Title: DDX39B – Spliceosome RNA helicase DDX39B, Gallus gallus

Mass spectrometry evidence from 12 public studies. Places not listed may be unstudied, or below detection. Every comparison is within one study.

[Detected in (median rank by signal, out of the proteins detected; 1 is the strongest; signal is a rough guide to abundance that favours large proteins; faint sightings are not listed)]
DT40 cells  rank 90 of 5100 (2 studies, 85 to 96)
brain  rank 120 of 6300 (1 study)
midbrain  rank 260 of 5800 (1 study)
bursa of Fabricius (Gallus gallus with Reticuloendotheliosis virus)  rank 290 of 5600 (1 study)
skeletal muscle  rank 240 of 1000 (1 study)
liver  rank 460 of 3300 (2 studies, 290 to 620)
upper beak epithelium  rank 370 of 1500 (1 study)
egg tooth  rank 390 of 1400 (1 study)
embryonic fibroblasts  rank 520 of 2300 (1 study)
breast muscle  rank 870 of 1300 (1 study)

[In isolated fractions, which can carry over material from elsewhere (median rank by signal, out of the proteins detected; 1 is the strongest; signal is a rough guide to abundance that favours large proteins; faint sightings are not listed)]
DT40 cells, chromatin  rank 71 of 4200 (1 study)

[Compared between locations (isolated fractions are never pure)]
Gallus gallus embryo cells | migrasomes (collagen) vs cell body | 1.6-fold lower (n=3)
Gallus gallus embryo cells | migrasomes (trypsin) vs cell body | 1.8-fold lower (n=2)

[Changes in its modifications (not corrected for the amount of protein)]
T172 phosphorylation (Q5ZHZ0): chicken embryos (blastoderm) | 4 h incubation at 37.8 °C vs diapause | 1.4-fold lower (n=3)